# Tctn2 (Tectonic-2) in Rattus norvegicus

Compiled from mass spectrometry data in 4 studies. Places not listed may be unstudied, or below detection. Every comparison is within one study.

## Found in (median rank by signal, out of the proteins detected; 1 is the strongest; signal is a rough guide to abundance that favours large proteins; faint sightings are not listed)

• oligodendrocyte precursor cells	no. 2000 of 3400 (1 study)
• trigeminal ganglion	no. 3300 of 4800 (1 study)
• neurointermediate lobe of pituitary	no. 5200 of 7800 (1 study)

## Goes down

• membrane-enriched fraction of rat L6 myoblast cell line differentiated into myotubes; 3 days of differentiation vs undifferentiated myoblasts: 1.5× (n=3)
• membrane-enriched fraction of rat L6 myoblast cell line differentiated into myotubes; 7-day myotubes vs undifferentiated myoblasts: 1.8× (n=3)